## Platelet-derived growth factor subunit B (PDGFB) in Homo sapiens

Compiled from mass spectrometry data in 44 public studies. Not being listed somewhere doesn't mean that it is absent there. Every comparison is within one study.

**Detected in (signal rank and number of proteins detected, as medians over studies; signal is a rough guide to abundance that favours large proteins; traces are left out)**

lens capsule	no. 180 of 680 (2 studies, 140 to 230)
blood outgrowth endothelial cells	no. 770 of 8300 (1 study)
urine	no. 410 of 1900 (4 studies, 360 to 790)
cerebrospinal fluid	no. 420 of 920 (9 studies, middle half 330 to 440)
platelets	no. 1100 of 3500 (5 studies, 630 to 1600)
cardiac endothelial cells	no. 1800 of 8400 (1 study)
meninges	no. 1200 of 3100 (1 study)
liver endothelial cells	no. 2000 of 8400 (1 study)
heart	no. 1800 of 4300 (2 studies, 1500 to 2000)
blood platelets	no. 1200 of 1900 (3 studies, 800 to 1700)
endothelial colony forming cells	no. 3400 of 8300 (1 study)
aortic endothelial cells	no. 3500 of 8600 (1 study)
lung endothelial cells	no. 3700 of 8500 (1 study)
microglia	no. 3600 of 7200 (1 study)
HUVEC	no. 4000 of 8500 (3 studies, 3300 to 4500)
luminal progenitor cells	no. 3500 of 5800 (1 study)
brain endothelial cells	no. 4200 of 8500 (1 study)
thoracic aorta	no. 4200 of 6800 (1 study)
iPSC-derived astrocytes (Homo sapiens with JC polyomavirus)	no. 4500 of 7600 (1 study)
kidney endothelial cells	no. 4900 of 8500 (1 study)

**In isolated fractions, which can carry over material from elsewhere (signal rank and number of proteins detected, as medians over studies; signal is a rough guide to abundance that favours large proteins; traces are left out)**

T24 cells, extracellular matrix	no. 51 of 880 (1 study)
UM-UC-3 cells, extracellular matrix	no. 160 of 650 (1 study)
platelets, secretome	no. 330 of 1900 (1 study)
pancreatic stellate cells, culture medium	no. 280 of 1100 (1 study)
SW480 cells, culture medium	no. 660 of 2200 (1 study)

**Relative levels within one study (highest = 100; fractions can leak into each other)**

NCI-H1975 cells culture medium 100, NCI-H1437 cells culture medium 20, NCI-H23 cells culture medium 12

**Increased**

LYN knockout vs wild type — secreted proteins in serum-free conditioned medium of human HS-5 bone marrow stromal cells — quantified only in LYN KO (n=3)
TGF-β1 vs untreated — conditioned medium of human LX-2 hepatic stellate cell line — 2.9-fold (n=4)
TGFb1 (20 ng/ml, 5 h) vs untreated, both with SETDB1 knockdown — conditioned medium of immortalized Duchenne muscular dystrophy human myotubes — 2.5-fold (n=3)

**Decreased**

KANSL2 overexpression vs empty-vector control — human NCI-H929 multiple myeloma cells — 1.4-fold (n=4)
CKD stage 5 vs healthy controls — urine of adult people — 3.3-fold (n=6)

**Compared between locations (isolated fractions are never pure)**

blood outgrowth endothelial cells vs umbilical vein endothelial cells, both untreated — Homo sapiens — 7.1-fold higher (n=3)
CAF secretome vs colorectal cancer cell secretome — Homo sapiens culture medium — 1.8-fold lower (n=9)
extracellular vesicles vs input CSF — Homo sapiens cerebrospinal fluid — quantified only in input CSF (n=2, technical repeats)